VIT_06s0004g05920 (Proliferating cell nuclear antigen), Vitis vinifera

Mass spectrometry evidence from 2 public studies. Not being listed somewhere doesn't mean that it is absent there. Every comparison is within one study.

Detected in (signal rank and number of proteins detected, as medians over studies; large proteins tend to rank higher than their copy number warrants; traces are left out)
- berry mesocarp: rank 530 of 1400 (1 study)
- leaf petiole (Vitis vinifera with Grapevine red blotch virus): rank 1000 of 4000 (1 study)
- leaf petiole: rank 1100 of 3900 (1 study)
- young leaf (Vitis vinifera with Grapevine red blotch virus): rank 1100 of 2400 (1 study)
- young leaf: rank 1200 of 2400 (1 study)
- leaf (Vitis vinifera with Grapevine red blotch virus): rank 1600 of 2400 (1 study)

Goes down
- veraison vs pre-veraison [berry mesocarp of Niagara Rosada grapevine]: 4.2× (n=3)
- post-veraison vs pre-veraison [berry mesocarp of Niagara Rosada grapevine]: 3.4× (n=3)